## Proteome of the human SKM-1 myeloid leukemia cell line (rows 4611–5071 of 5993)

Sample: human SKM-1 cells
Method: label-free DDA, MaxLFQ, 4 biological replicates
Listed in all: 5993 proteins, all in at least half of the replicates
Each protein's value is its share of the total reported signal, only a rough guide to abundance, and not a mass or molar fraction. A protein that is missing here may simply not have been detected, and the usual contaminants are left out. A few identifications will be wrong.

Gene name	Description	Share (ppm)	Found in
RPTOR	Regulatory-associated protein of mTOR	11	4/4
CSNK1G2	Casein kinase I isoform gamma-2	11	3/4
TIMM10B	Mitochondrial import inner membrane translocase subunit Tim10 B	11	4/4
SPPL2A	Signal peptide peptidase-like 2A	11	3/4
HSPA2	Heat shock-related 70 kDa protein 2	11	4/4
SNX15	Sorting nexin-15	11	4/4
CDCA7L	Cell division cycle-associated 7-like protein	11	4/4
KIN	DNA/RNA-binding protein KIN17	11	4/4
SBF1	Myotubularin-related protein 5	11	4/4
KDM5B	Lysine-specific demethylase 5B	11	4/4
HSD17B8	(3R)-3-hydroxyacyl-CoA dehydrogenase	11	4/4
CMAS	N-acylneuraminate cytidylyltransferase	11	4/4
RPS19BP1	Active regulator of SIRT1	11	4/4
NDUFA3	NADH dehydrogenase [ubiquinone] 1 alpha subcomplex subunit 3	11	4/4
CASP8AP2	CASP8-associated protein 2	11	3/4
C17orf75	Protein Njmu-R1	10	4/4
GPCPD1	Glycerophosphocholine phosphodiesterase GPCPD1	10	4/4
RAB43	Ras-related protein Rab-43	10	4/4
ZCCHC17	Zinc finger CCHC domain-containing protein 17	10	4/4
RBM15B	Putative RNA-binding protein 15B	10	4/4
CTTNBP2NL	CTTNBP2 N-terminal-like protein	10	4/4
ORC6	Origin recognition complex subunit 6	10	4/4
RAB33A	Ras-related protein Rab-33A	10	4/4
ORC1	Origin recognition complex subunit 1	10	4/4
OBSL1	Obscurin-like protein 1	10	4/4
PLAU	Urokinase-type plasminogen activator	10	4/4
ITGB7	Integrin beta-7	10	4/4
SAPCD2	Suppressor APC domain-containing protein 2	10	4/4
NFATC2IP	NFATC2-interacting protein	10	4/4
RIN1	Ras and Rab interactor 1	10	4/4
MRFAP1	MORF4 family-associated protein 1	10	4/4
TP53BP2	Apoptosis-stimulating of p53 protein 2	10	4/4
AP1S2	AP-1 complex subunit sigma-2	10	3/4
MRPS11	Small ribosomal subunit protein uS11m	10	4/4
BAP1	Ubiquitin carboxyl-terminal hydrolase BAP1	10	4/4
MRPL32	Large ribosomal subunit protein bL32m	10	4/4
MOCS2	Molybdopterin synthase catalytic subunit	10	4/4
FSAF1	40S small subunit processome assembly factor 1	10	4/4
LDAH	Lipid droplet-associated hydrolase	10	4/4
CMC1	COX assembly mitochondrial protein homolog	10	4/4
POMK	Protein O-mannose kinase	10	4/4
SPTLC2	Serine palmitoyltransferase 2	10	4/4
SSNA1	Microtubule nucleation factor SSNA1	10	4/4
GET4	Golgi to ER traffic protein 4 homolog	10	4/4
POLG2	DNA polymerase subunit gamma-2	10	4/4
STX16	Syntaxin-16	10	4/4
CCDC117	Coiled-coil domain-containing protein 117	10	4/4
FNDC3A	Fibronectin type-III domain-containing protein 3A	10	4/4
CHEK2	Serine/threonine-protein kinase Chk2	10	4/4
YRDC	Threonylcarbamoyl-AMP synthase	10	4/4
XPC	DNA repair protein complementing XP-C cells	10	4/4
SERPINB2	Plasminogen activator inhibitor 2	10	4/4
UIMC1	BRCA1-A complex subunit RAP80	10	4/4
MALSU1	Mitochondrial assembly of ribosomal large subunit protein 1	10	4/4
TRIO	Triple functional domain protein	10	4/4
TJAP1	Tight junction-associated protein 1	10	4/4
RIPK1	Receptor-interacting serine/threonine-protein kinase 1	10	4/4
GOLGA5	Golgin subfamily A member 5	10	3/4
UVRAG	UV radiation resistance-associated gene protein	10	4/4
PIP4P2	Type 2 phosphatidylinositol 4,5-bisphosphate 4-phosphatase	10	4/4
INTS8	Integrator complex subunit 8	10	4/4
RUSF1	RUS family member 1	10	4/4
OS9	Protein OS-9	10	4/4
PMS2	Mismatch repair endonuclease PMS2	10	4/4
CMIP	C-Maf-inducing protein	10	4/4
MGAT1	Alpha-1,3-mannosyl-glycoprotein 2-beta-N-acetylglucosaminyltransferase	10	4/4
ANKMY2	Ankyrin repeat and MYND domain-containing protein 2	10	4/4
HIGD1A	HIG1 domain family member 1A, mitochondrial	10	4/4
C5orf22	UPF0489 protein C5orf22	10	4/4
PALM	Paralemmin-1	10	4/4
HMG20B	SWI/SNF-related matrix-associated actin-dependent regulator of chromatin subfamily E member 1-related	10	4/4
BLOC1S4	Biogenesis of lysosome-related organelles complex 1 subunit 4	10	4/4
CDCA2	Cell division cycle-associated protein 2	10	4/4
ZBTB11	Zinc finger and BTB domain-containing protein 11	10	4/4
LZTFL1	Leucine zipper transcription factor-like protein 1	10	4/4
RRN3	RNA polymerase I-specific transcription initiation factor RRN3	10	4/4
KBTBD8	Kelch repeat and BTB domain-containing protein 8	10	4/4
TMED1	Transmembrane emp24 domain-containing protein 1	10	4/4
MAN2B2	Epididymis-specific alpha-mannosidase	10	4/4
VPS39	Vam6/Vps39-like protein	10	4/4
RASSF4	Ras association domain-containing protein 4	10	4/4
CFAP298	Cilia- and flagella-associated protein 298	10	4/4
DTL	Denticleless protein homolog	10	4/4
DCP2	m7GpppN-mRNA hydrolase	10	4/4
NCBP2AS2	Protein NCBP2AS2	10	4/4
FASTKD5	FAST kinase domain-containing protein 5, mitochondrial	10	4/4
IRGQ	Immunity-related GTPase family Q protein	10	4/4
IFNGR1	Interferon gamma receptor 1	10	4/4
PNPLA2	Patatin-like phospholipase domain-containing protein 2	10	4/4
TMEM161A	Transmembrane protein 161A	10	4/4
PTPN18	Tyrosine-protein phosphatase non-receptor type 18	10	4/4
TMX4	Thioredoxin-related transmembrane protein 4	10	4/4
NF2	Merlin	10	4/4
MED25	Mediator of RNA polymerase II transcription subunit 25	9.9	4/4
PPP2R3C	Serine/threonine-protein phosphatase 2A regulatory subunit B'' subunit gamma	9.9	3/4
ZNHIT2	Zinc finger HIT domain-containing protein 2	9.9	4/4
SYNJ2	Synaptojanin-2	9.9	4/4
ANO6	Anoctamin-6	9.9	4/4
FTSJ1	tRNA (cytidine(32)/guanosine(34)-2'-O)-methyltransferase	9.9	4/4
PMF1	Polyamine-modulated factor 1	9.9	4/4
SLC25A46	Mitochondrial outer membrane protein SLC25A46	9.8	4/4
MGA	MAX gene-associated protein	9.8	4/4
SLC43A1	Large neutral amino acids transporter small subunit 3	9.8	4/4
ELP4	Elongator complex protein 4	9.8	3/4
ARL11	ADP-ribosylation factor-like protein 11	9.8	4/4
DIS3L	DIS3-like exonuclease 1	9.8	4/4
HIRA	Protein HIRA	9.8	4/4
ZKSCAN1	Zinc finger protein with KRAB and SCAN domains 1	9.8	4/4
ZNF24	Zinc finger protein 24	9.8	4/4
SENP3	Sentrin-specific protease 3	9.8	4/4
CASC3	Protein CASC3	9.8	4/4
MIB1	E3 ubiquitin-protein ligase MIB1	9.8	4/4
APBB1IP	Amyloid beta A4 precursor protein-binding family B member 1-interacting protein	9.8	4/4
GOLM2	Protein GOLM2	9.8	4/4
SOWAHD	Ankyrin repeat domain-containing protein SOWAHD	9.8	4/4
RGPD3	RanBP2-like and GRIP domain-containing protein 3	9.8	4/4
ZNF22	Zinc finger protein 22	9.7	4/4
PLPPR3	Phospholipid phosphatase-related protein type 3	9.7	4/4
KNSTRN	Small kinetochore-associated protein	9.7	3/4
HINT3	Adenosine 5'-monophosphoramidase HINT3	9.7	4/4
CDK5RAP2	CDK5 regulatory subunit-associated protein 2	9.7	4/4
SLC39A10	Zinc transporter ZIP10	9.7	4/4
OPA3	Optic atrophy 3 protein	9.7	3/4
WIPI2	WD repeat domain phosphoinositide-interacting protein 2	9.7	4/4
MTHFR	Methylenetetrahydrofolate reductase (NADPH)	9.7	4/4
FBXO3	F-box only protein 3	9.7	4/4
TMUB1	Transmembrane and ubiquitin-like domain-containing protein 1	9.7	4/4
N4BP1	NEDD4-binding protein 1	9.6	4/4
PIK3CB	Phosphatidylinositol 4,5-bisphosphate 3-kinase catalytic subunit beta isoform	9.6	4/4
CHCHD5	Coiled-coil-helix-coiled-coil-helix domain-containing protein 5	9.6	3/4
CANT1	Soluble calcium-activated nucleotidase 1	9.6	4/4
GNAI1	Guanine nucleotide-binding protein G(i) subunit alpha-1	9.6	4/4
PARG	Poly(ADP-ribose) glycohydrolase	9.6	4/4
SLC25A32	Solute carrier family 25 member 32	9.6	4/4
JUND	Transcription factor JunD	9.6	4/4
FAS	Tumor necrosis factor receptor superfamily member 6	9.5	4/4
ASDURF	ASNSD1 upstream open reading frame protein	9.5	4/4
MAN1B1	Endoplasmic reticulum mannosyl-oligosaccharide 1,2-alpha-mannosidase	9.5	4/4
HERC1	Probable E3 ubiquitin-protein ligase HERC1	9.5	4/4
TMED3	Transmembrane emp24 domain-containing protein 3	9.5	4/4
EARS2	Nondiscriminating glutamyl-tRNA synthetase EARS2, mitochondrial	9.5	4/4
TNIK	TRAF2 and NCK-interacting protein kinase	9.5	3/4
MBD1	Methyl-CpG-binding domain protein 1	9.5	4/4
TTC38	Tetratricopeptide repeat protein 38	9.5	3/4
PSMG4	Proteasome assembly chaperone 4	9.5	4/4
MTMR3	Phosphatidylinositol-3,5-bisphosphate 3-phosphatase MTMR3	9.4	4/4
MIDEAS	Mitotic deacetylase-associated SANT domain protein	9.4	4/4
CNOT6L	CCR4-NOT transcription complex subunit 6-like	9.4	4/4
METTL5	rRNA N(6)-adenosine-methyltransferase METTL5	9.4	4/4
CEBPG	CCAAT/enhancer-binding protein gamma	9.4	4/4
HSD17B7	3-keto-steroid reductase/17-beta-hydroxysteroid dehydrogenase 7	9.4	4/4
VAV2	Guanine nucleotide exchange factor VAV2	9.4	4/4
PIGG	GPI ethanolamine phosphate transferase 2, catalytic subunit	9.4	4/4
LIN28B	Protein lin-28 homolog B	9.4	4/4
ANO10	Anoctamin-10	9.4	4/4
THNSL1	Threonine synthase-like 1	9.4	4/4
GK/GK3	Glycerol kinase	9.4	4/4
MPDU1	Mannose-P-dolichol utilization defect 1 protein	9.3	4/4
OFD1	Centriole and centriolar satellite protein OFD1	9.3	2/4
GSTM1	Glutathione S-transferase Mu 1	9.3	3/4
LGALSL	Galectin-related protein	9.3	4/4
SDHAF4	Succinate dehydrogenase assembly factor 4, mitochondrial	9.3	4/4
PAPOLG	Poly(A) polymerase gamma	9.3	4/4
MLST8	Target of rapamycin complex subunit LST8	9.3	4/4
NUP42	Nucleoporin NUP42	9.3	4/4
CDKAL1	Threonylcarbamoyladenosine tRNA methylthiotransferase	9.3	4/4
ATP8B4	Probable phospholipid-transporting ATPase IM	9.3	4/4
FLVCR1	Choline/ethanolamine transporter FLVCR1	9.3	4/4
AIDA	Axin interactor, dorsalization-associated protein	9.3	4/4
LRCH1	Leucine-rich repeat and calponin homology domain-containing protein 1	9.3	4/4
L2HGDH	L-2-hydroxyglutarate dehydrogenase, mitochondrial	9.2	4/4
BLTP3B	Bridge-like lipid transfer protein family member 3B	9.2	4/4
STK3	Serine/threonine-protein kinase 3	9.2	3/4
TMEM38B	Trimeric intracellular cation channel type B	9.2	4/4
FXYD5	FXYD domain-containing ion transport regulator 5	9.2	4/4
LAGE3	EKC/KEOPS complex subunit LAGE3	9.2	4/4
SLC38A1	Sodium-coupled neutral amino acid symporter 1	9.2	4/4
EEPD1	Endonuclease/exonuclease/phosphatase family domain-containing protein 1	9.2	4/4
LCOR	Ligand-dependent corepressor	9.2	4/4
PRPF18	Pre-mRNA-splicing factor 18	9.2	4/4
PNKP	Bifunctional polynucleotide phosphatase/kinase	9.1	4/4
GNA11	Guanine nucleotide-binding protein subunit alpha-11	9.1	4/4
STAM2	Signal transducing adapter molecule 2	9.1	4/4
DDB2	DNA damage-binding protein 2	9.1	4/4
RCCD1	RCC1 domain-containing protein 1	9.1	4/4
PRMT7	Protein arginine N-methyltransferase 7	9.1	4/4
TXNL4A	Thioredoxin-like protein 4A	9.1	4/4
BRAF	Serine/threonine-protein kinase B-raf	9.1	4/4
DHX35	Probable ATP-dependent RNA helicase DHX35	9.1	4/4
GTF2H1	General transcription factor IIH subunit 1	9.1	4/4
DHRS9	Dehydrogenase/reductase SDR family member 9	9.1	3/4
PIP4K2C	Phosphatidylinositol 5-phosphate 4-kinase type-2 gamma	9.1	4/4
MCAT	Malonyl-CoA-acyl carrier protein transacylase, mitochondrial	9	4/4
CAAP1	Caspase activity and apoptosis inhibitor 1	9	4/4
SLC12A6	Solute carrier family 12 member 6	9	4/4
NUFIP1	FMR1-interacting protein NUFIP1	9	4/4
NDUFC1	NADH dehydrogenase [ubiquinone] 1 subunit C1, mitochondrial	9	4/4
ABCC4	ATP-binding cassette sub-family C member 4	9	4/4
INPP4A	Inositol polyphosphate-4-phosphatase type I A	9	4/4
FAM210A	Protein FAM210A	9	4/4
OPLAH	5-oxoprolinase	9	4/4
CD99L2	CD99 antigen-like protein 2	9	4/4
MON2	Protein MON2 homolog	9	4/4
CDC37L1	Hsp90 co-chaperone Cdc37-like 1	8.9	4/4
NADK	NAD kinase	8.9	4/4
TRIM71	E3 ubiquitin-protein ligase TRIM71	8.9	4/4
HMGA2	High mobility group protein HMGI-C	8.9	4/4
TADA3	Transcriptional adapter 3	8.9	4/4
RAI14	Ankycorbin	8.9	4/4
TMEM223	Transmembrane protein 223	8.9	4/4
ZNHIT3	Zinc finger HIT domain-containing protein 3	8.9	4/4
ZHX1	Zinc fingers and homeoboxes protein 1	8.9	4/4
TRAPPC1	Trafficking protein particle complex subunit 1	8.9	4/4
SFXN2	Sideroflexin-2	8.9	3/4
DCAF6	DDB1- and CUL4-associated factor 6	8.9	3/4
UBN1	Ubinuclein-1	8.9	3/4
WEE1	Wee1-like protein kinase	8.9	4/4
CHST14	Carbohydrate sulfotransferase 14	8.9	4/4
SMYD2	N-lysine methyltransferase SMYD2	8.9	4/4
CDK8	Cyclin-dependent kinase 8	8.9	3/4
OSBPL3	Oxysterol-binding protein-related protein 3	8.8	4/4
GNB1L	Guanine nucleotide-binding protein subunit beta-like protein 1	8.8	4/4
USP1	Ubiquitin carboxyl-terminal hydrolase 1	8.8	4/4
CCDC90B	Coiled-coil domain-containing protein 90B, mitochondrial	8.8	4/4
ISCU	Iron-sulfur cluster assembly enzyme ISCU	8.8	4/4
MYH7B	Myosin-7B	8.8	4/4
REL	Proto-oncogene c-Rel	8.8	4/4
AVL9	Late secretory pathway protein AVL9 homolog	8.8	4/4
RASSF5	Ras association domain-containing protein 5	8.8	3/4
DIAPH3	Protein diaphanous homolog 3	8.8	4/4
ECD	Protein ecdysoneless homolog	8.8	4/4
PRKRIP1	PRKR-interacting protein 1	8.8	4/4
SIKE1	Suppressor of IKBKE 1	8.8	4/4
NMNAT1	Nicotinamide/nicotinic acid mononucleotide adenylyltransferase 1	8.7	3/4
DAPK3	Death-associated protein kinase 3	8.7	4/4
SLC19A1	Reduced folate transporter	8.7	4/4
TRIT1	tRNA dimethylallyltransferase	8.7	4/4
KLHDC4	Kelch domain-containing protein 4	8.7	4/4
ACBD5	Acyl-CoA-binding domain-containing protein 5	8.7	4/4
CBX8	Chromobox protein homolog 8	8.7	4/4
ADAP1	Arf-GAP with dual PH domain-containing protein 1	8.6	4/4
PLEKHF2	Pleckstrin homology domain-containing family F member 2	8.6	4/4
DTNBP1	Dysbindin	8.6	4/4
NFRKB	Nuclear factor related to kappa-B-binding protein	8.6	4/4
CHCHD7	Coiled-coil-helix-coiled-coil-helix domain-containing protein 7	8.6	4/4
ITPK1	Inositol-tetrakisphosphate 1-kinase	8.6	4/4
C3orf38	Uncharacterized protein C3orf38	8.6	3/4
UBP1	Upstream-binding protein 1	8.6	4/4
GTSE1	G2 and S phase-expressed protein 1	8.6	4/4
RECQL4	ATP-dependent DNA helicase Q4	8.6	4/4
RBM45	RNA-binding protein 45	8.6	4/4
DYNC1LI2	Cytoplasmic dynein 1 light intermediate chain 2	8.6	4/4
ELP6	Elongator complex protein 6	8.6	4/4
GCOM1	DNA-directed RNA polymerase II subunit GRINL1A	8.6	4/4
RABGEF1	Rab5 GDP/GTP exchange factor	8.6	4/4
HAUS4	HAUS augmin-like complex subunit 4	8.6	4/4
NR3C1	Glucocorticoid receptor	8.5	4/4
MIS18BP1	Mis18-binding protein 1	8.5	4/4
MAGI1	Membrane-associated guanylate kinase, WW and PDZ domain-containing protein 1	8.5	3/4
RMND1	Required for meiotic nuclear division protein 1 homolog	8.5	4/4
FUCA2	Plasma alpha-L-fucosidase	8.5	4/4
PGS1	CDP-diacylglycerol--glycerol-3-phosphate 3-phosphatidyltransferase, mitochondrial	8.5	4/4
ARL2	ADP-ribosylation factor-like protein 2	8.5	4/4
NEDD1	Protein NEDD1	8.5	3/4
BLOC1S6	Biogenesis of lysosome-related organelles complex 1 subunit 6	8.5	3/4
MED19	Mediator of RNA polymerase II transcription subunit 19	8.5	3/4
ALG11	GDP-Man:Man(3)GlcNAc(2)-PP-Dol alpha-1,2-mannosyltransferase	8.5	4/4
PUS3	tRNA pseudouridine(38/39) synthase	8.5	4/4
HDHD3	Haloacid dehalogenase-like hydrolase domain-containing protein 3	8.5	4/4
MPV17	Mitochondrial inner membrane protein Mpv17	8.5	3/4
ARID3B	AT-rich interactive domain-containing protein 3B	8.5	3/4
POGK	Pogo transposable element with KRAB domain	8.4	3/4
LMAN2L	VIP36-like protein	8.4	4/4
CARD19	Caspase recruitment domain-containing protein 19	8.4	4/4
PMS1	PMS1 protein homolog 1	8.4	4/4
GAN	Gigaxonin	8.4	4/4
BRMS1	Breast cancer metastasis-suppressor 1	8.4	4/4
ACTR5	Actin-related protein 5	8.4	4/4
PUSL1	tRNA pseudouridine synthase-like 1	8.4	4/4
PLBD2	Putative phospholipase B-like 2	8.4	4/4
MAPK9	Mitogen-activated protein kinase 9	8.4	4/4
NFYB	Nuclear transcription factor Y subunit beta	8.4	4/4
CLIC6	Chloride intracellular channel protein 6	8.4	4/4
STEEP1	STING ER exit protein	8.4	4/4
WDR83	WD repeat domain-containing protein 83	8.4	3/4
WASH3P/WASH2P/WASHC1	Putative WAS protein family homolog 3	8.4	4/4
CLN6	Ceroid-lipofuscinosis neuronal protein 6	8.4	4/4
ZNF280C	Zinc finger protein 280C	8.4	4/4
ARNT	Aryl hydrocarbon receptor nuclear translocator	8.4	4/4
OSBPL11	Oxysterol-binding protein-related protein 11	8.4	3/4
NOTCH2	Neurogenic locus notch homolog protein 2	8.4	4/4
CCDC9	Coiled-coil domain-containing protein 9	8.4	4/4
GINS1	DNA replication complex GINS protein PSF1	8.4	4/4
IRF5	Interferon regulatory factor 5	8.4	4/4
MED9	Mediator of RNA polymerase II transcription subunit 9	8.3	4/4
CCDC97	Coiled-coil domain-containing protein 97	8.3	4/4
TMT1B	Thiol S-methyltransferase TMT1B	8.3	4/4
SMDT1	Essential MCU regulator, mitochondrial	8.3	4/4
PRUNE1	Exopolyphosphatase PRUNE1	8.3	4/4
RSL24D1	Probable ribosome biogenesis protein RLP24	8.3	3/4
MON1B	Vacuolar fusion protein MON1 homolog B	8.3	3/4
SAMD9	Sterile alpha motif domain-containing protein 9	8.3	4/4
TARBP2	RISC-loading complex subunit TARBP2	8.3	4/4
TOP3A	DNA topoisomerase 3-alpha	8.3	4/4
KANSL1	KAT8 regulatory NSL complex subunit 1	8.3	4/4
MRS2	Magnesium transporter MRS2 homolog, mitochondrial	8.3	4/4
DUSP22	Dual specificity protein phosphatase 22	8.3	4/4
TOMM40L	Mitochondrial import receptor subunit TOM40B	8.3	4/4
GALNT3	Polypeptide N-acetylgalactosaminyltransferase 3	8.2	4/4
BCL7A	B-cell CLL/lymphoma 7 protein family member A	8.2	4/4
SMG9	Nonsense-mediated mRNA decay factor SMG9	8.2	4/4
ARHGEF40	Rho guanine nucleotide exchange factor 40	8.2	4/4
ATP2B1	Plasma membrane calcium-transporting ATPase 1	8.2	4/4
GEMIN2	Gem-associated protein 2	8.2	4/4
DENND10/DENND10P1	DENN domain-containing protein 10	8.2	4/4
ABL1	Tyrosine-protein kinase ABL1	8.2	4/4
TUT4	Terminal uridylyltransferase 4	8.2	4/4
TMC6	Transmembrane channel-like protein 6	8.2	4/4
ARHGEF11	Rho guanine nucleotide exchange factor 11	8.2	4/4
GSTCD	Glutathione S-transferase C-terminal domain-containing protein	8.2	4/4
DECR2	Peroxisomal 2,4-dienoyl-CoA reductase [(3E)-enoyl-CoA-producing]	8.2	4/4
CCNL2	Cyclin-L2	8.2	4/4
PACS1	Phosphofurin acidic cluster sorting protein 1	8.2	4/4
SIRT2	NAD-dependent protein deacetylase sirtuin-2	8.2	4/4
TRAFD1	TRAF-type zinc finger domain-containing protein 1	8.2	4/4
TFEB	Transcription factor EB	8.1	4/4
MAP3K4	Mitogen-activated protein kinase kinase kinase 4	8.1	4/4
TBP/TBPL2	TATA-box-binding protein	8.1	4/4
RDH10	Retinol dehydrogenase 10	8.1	4/4
VMA12	Vacuolar ATPase assembly protein VMA12	8.1	4/4
PXMP2	Peroxisomal membrane protein 2	8.1	4/4
MARK3	MAP/microtubule affinity-regulating kinase 3	8.1	4/4
ZNFX1	NFX1-type zinc finger-containing protein 1	8.1	3/4
NCOA2	Nuclear receptor coactivator 2	8.1	4/4
POLB	DNA polymerase beta	8.1	4/4
CDK5RAP1	Mitochondrial tRNA methylthiotransferase CDK5RAP1	8.1	4/4
SIGLEC5	Sialic acid-binding Ig-like lectin 5	8.1	4/4
KLC2	Kinesin light chain 2	8	4/4
AGO1	Protein argonaute-1	8	4/4
SCRN2	Secernin-2	8	4/4
ACYP1	Acylphosphatase-1	8	4/4
ZCCHC3	Zinc finger CCHC domain-containing protein 3	8	4/4
USP32	Ubiquitin carboxyl-terminal hydrolase 32	8	4/4
DMAC2	Distal membrane-arm assembly complex protein 2	8	3/4
YIF1A	Protein YIF1A	8	3/4
FARS2	Phenylalanine--tRNA ligase, mitochondrial	8	4/4
PPP1R11	E3 ubiquitin-protein ligase PPP1R11	8	4/4
FHL2	Four and a half LIM domains protein 2	8	4/4
MTIF2	Translation initiation factor IF-2, mitochondrial	8	4/4
SLC33A1	Acetyl-coenzyme A transporter 1	8	3/4
USP28	Ubiquitin carboxyl-terminal hydrolase 28	8	4/4
DUSP11	RNA/RNP complex-1-interacting phosphatase	8	4/4
CYP27A1	Sterol 26-hydroxylase, mitochondrial	8	4/4
OXSM	3-oxoacyl-[acyl-carrier-protein] synthase, mitochondrial	8	4/4
LIPA	Lysosomal acid lipase/cholesteryl ester hydrolase	7.9	4/4
GPR107	Protein GPR107	7.9	4/4
MKNK1	MAP kinase-interacting serine/threonine-protein kinase 1	7.9	4/4
GCC1	GRIP and coiled-coil domain-containing protein 1	7.9	3/4
C1orf21	Uncharacterized protein C1orf21	7.9	3/4
MCEE	Methylmalonyl-CoA epimerase, mitochondrial	7.9	4/4
AOAH	Acyloxyacyl hydrolase	7.9	3/4
RWDD4	RWD domain-containing protein 4	7.9	4/4
DENND1C	DENN domain-containing protein 1C	7.9	4/4
LPCAT4	Lysophospholipid acyltransferase LPCAT4	7.9	4/4
TCEAL3/TCEAL5/TCEAL6	Transcription elongation factor A protein-like 3	7.9	4/4
MIS18A	Protein Mis18-alpha	7.9	4/4
IGFBP7	Insulin-like growth factor-binding protein 7	7.9	4/4
ZFPL1	Zinc finger protein-like 1	7.9	4/4
KDM4B	Lysine-specific demethylase 4B	7.8	4/4
GCSH	Glycine cleavage system H protein, mitochondrial	7.8	3/4
MAP1LC3B/MAP1LC3B2	Microtubule-associated protein 1 light chain 3 beta	7.8	4/4
RBMX2	RNA-binding motif protein, X-linked 2	7.8	4/4
XPNPEP3	Xaa-Pro aminopeptidase 3	7.8	3/4
BCL7C	B-cell CLL/lymphoma 7 protein family member C	7.8	4/4
TBC1D10C	Carabin	7.8	4/4
UXS1	UDP-glucuronic acid decarboxylase 1	7.8	4/4
TMEM201	Transmembrane protein 201	7.8	4/4
DUS2	tRNA-dihydrouridine(20) synthase [NAD(P)+]-like	7.8	4/4
NCBP2	Nuclear cap-binding protein subunit 2	7.8	2/4
NEK6	Serine/threonine-protein kinase Nek6	7.8	4/4
APOO	MICOS complex subunit MIC26	7.8	4/4
ERCC1	DNA excision repair protein ERCC-1	7.8	4/4
UBTD1	Ubiquitin domain-containing protein 1	7.8	4/4
ME1	NADP-dependent malic enzyme	7.8	4/4
RNF220	E3 ubiquitin-protein ligase RNF220	7.8	4/4
MMS22L	Protein MMS22-like	7.8	4/4
PHACTR4	Phosphatase and actin regulator 4	7.8	4/4
ATR	Serine/threonine-protein kinase ATR	7.8	4/4
CUSTOS	Protein CUSTOS	7.8	4/4
PDF	Peptide deformylase, mitochondrial	7.8	3/4
CCDC59	Thyroid transcription factor 1-associated protein 26	7.7	3/4
MICALL1	MICAL-like protein 1	7.7	3/4
XIAP	E3 ubiquitin-protein ligase XIAP	7.7	4/4
TMEM87B	Transmembrane protein 87B	7.7	4/4
GALNS	N-acetylgalactosamine-6-sulfatase	7.7	4/4
CDIN1	CDAN1-interacting nuclease 1	7.7	3/4
HDAC10	Polyamine deacetylase HDAC10	7.7	4/4
LIG4	DNA ligase 4	7.7	4/4
TRMT61B	tRNA (adenine(58)-N(1))-methyltransferase, mitochondrial	7.7	2/4
RAB4B	Ras-related protein Rab-4B	7.7	4/4
SGK3	Serine/threonine-protein kinase Sgk3	7.7	4/4
CD101	Immunoglobulin superfamily member 2	7.7	4/4
PGPEP1	Pyroglutamyl-peptidase 1	7.7	4/4
MOB2	MOB kinase activator 2	7.7	4/4
IFRD2	Interferon-related developmental regulator 2	7.7	4/4
CLK2	Dual specificity protein kinase CLK2	7.7	4/4
MED6	Mediator of RNA polymerase II transcription subunit 6	7.7	4/4
UBAC1	Ubiquitin-associated domain-containing protein 1	7.7	4/4
VPS50	Syndetin	7.6	4/4
JUNB	Transcription factor JunB	7.6	4/4
DAPP1	Dual adapter for phosphotyrosine and 3-phosphotyrosine and 3-phosphoinositide	7.6	3/4
ANKRD13A	Ankyrin repeat domain-containing protein 13A	7.6	4/4
HAUS5	HAUS augmin-like complex subunit 5	7.6	4/4
WWP2	NEDD4-like E3 ubiquitin-protein ligase WWP2	7.6	3/4
HECTD3	E3 ubiquitin-protein ligase HECTD3	7.6	3/4
YOD1	Ubiquitin thioesterase OTU1	7.6	4/4
RPAP2	Putative RNA polymerase II subunit B1 CTD phosphatase RPAP2	7.6	3/4
KDELR2	ER lumen protein-retaining receptor 2	7.6	4/4
AAMDC	Mth938 domain-containing protein	7.6	4/4
ATE1	Arginyl-tRNA--protein transferase 1	7.6	4/4
PCM1	Pericentriolar material 1 protein	7.6	4/4
CENPH	Centromere protein H	7.6	4/4
VRK2	Serine/threonine-protein kinase VRK2	7.6	4/4
USP11	Ubiquitin carboxyl-terminal hydrolase 11	7.6	4/4
TIGAR	Fructose-2,6-bisphosphatase TIGAR	7.6	4/4
VEZF1	Vascular endothelial zinc finger 1	7.6	4/4
GSTM4	Glutathione S-transferase Mu 4	7.6	4/4
IQGAP3	Ras GTPase-activating-like protein IQGAP3	7.6	4/4
RNF169	E3 ubiquitin-protein ligase RNF169	7.5	4/4
KMT2B	Histone-lysine N-methyltransferase 2B	7.5	4/4
ABHD6	Monoacylglycerol lipase ABHD6	7.5	4/4
SLC39A6	Zinc transporter ZIP6	7.5	4/4
FBXL18	F-box/LRR-repeat protein 18	7.5	4/4
KDM3A	Lysine-specific demethylase 3A	7.5	4/4
DHRS3	Short-chain dehydrogenase/reductase 3	7.5	4/4
POM121C	Nuclear envelope pore membrane protein POM 121C	7.5	4/4
CRELD1	Protein disulfide isomerase CRELD1	7.5	3/4
THAP11	THAP domain-containing protein 11	7.5	4/4
BRCA1	Breast cancer type 1 susceptibility protein	7.5	4/4
DPH1	2-(3-amino-3-carboxypropyl)histidine synthase subunit 1	7.5	4/4
CWF19L2	CWF19-like protein 2	7.5	4/4
TBC1D2B	TBC1 domain family member 2B	7.5	4/4
TCF12	Transcription factor 12	7.5	4/4
SKA1	SKA complex subunit 1	7.5	3/4
HEATR6	HEAT repeat-containing protein 6	7.5	4/4
PTPRG	Receptor-type tyrosine-protein phosphatase gamma	7.5	4/4
ECSIT	Evolutionarily conserved signaling intermediate in Toll pathway, mitochondrial	7.5	4/4
TAOK1	Serine/threonine-protein kinase TAO1	7.5	4/4
FAM120B	Constitutive coactivator of peroxisome proliferator-activated receptor gamma	7.4	4/4
RAD1	Cell cycle checkpoint protein RAD1	7.4	4/4
ZBTB9	Zinc finger and BTB domain-containing protein 9	7.4	3/4
CRYL1	Lambda-crystallin homolog	7.4	4/4
CCDC91	Coiled-coil domain-containing protein 91	7.4	2/4
TMEM259	Membralin	7.4	4/4
B4GALT1	Beta-1,4-galactosyltransferase 1	7.4	4/4
ACOT8	Acyl-coenzyme A thioesterase 8	7.4	4/4
NAA35	N-alpha-acetyltransferase 35, NatC auxiliary subunit	7.4	4/4
CBR4	3-oxoacyl-[acyl-carrier-protein] reductase	7.4	3/4
NUDT11	Diphosphoinositol polyphosphate phosphohydrolase 3-beta	7.4	3/4
DDAH2	Putative hydrolase DDAH2	7.4	3/4
TBCEL	Tubulin-specific chaperone cofactor E-like protein	7.4	4/4